Flavobacterium johnsoniae Large ribosomal subunit protein uL6 (rplF)

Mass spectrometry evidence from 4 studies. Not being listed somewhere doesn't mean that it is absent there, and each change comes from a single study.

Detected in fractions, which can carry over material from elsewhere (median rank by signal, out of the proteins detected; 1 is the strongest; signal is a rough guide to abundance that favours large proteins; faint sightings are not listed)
- cultured cells, 50S ribosomal subunits — #16 of 80 (1 study)
- cultured cells, outer membrane — #180 of 1800 (1 study)
- cultured cells, membranes — #250 of 1700 (2 studies, 3 to 490)
- cultured cells, soluble fraction — #320 of 2400 (1 study)
- cultured cells, culture medium — #330 of 1200 (1 study)